# TGGT1_410360 – Putative transmembrane protein, Toxoplasma gondii

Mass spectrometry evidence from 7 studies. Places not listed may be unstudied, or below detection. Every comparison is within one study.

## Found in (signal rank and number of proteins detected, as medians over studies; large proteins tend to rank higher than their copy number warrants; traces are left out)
* cultured cells  rank 59 of 2600 (1 study)
* tachyzoites  rank 570 of 4400 (3 studies, 500 to 620)

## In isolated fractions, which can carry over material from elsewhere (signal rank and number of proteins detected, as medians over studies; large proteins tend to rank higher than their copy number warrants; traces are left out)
* tachyzoites, vesicle-depleted supernatant  rank 12 of 510 (1 study)
* tachyzoites, exosomes  rank 11 of 320 (1 study)
* tachyzoites, secreted proteins  rank 29 of 610 (1 study)
* tachyzoites, cytoskeleton  rank 47 of 980 (1 study)
* tachyzoites, ectosomes  rank 29 of 230 (1 study)

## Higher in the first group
* Toxoplasma gondii infection vs uninfected, in cultured human cells: quantified only in infected (n=6)
* Toxoplasma gondii infection vs uninfected, in mitochondria enriched from cultured human cells: quantified only in infected (n=3)
* iron depletion (deferoxamine) vs control, in Toxoplasma gondii GT1 tachyzoites purified from infected human foreskin fibroblast cultures: 2× (n=3)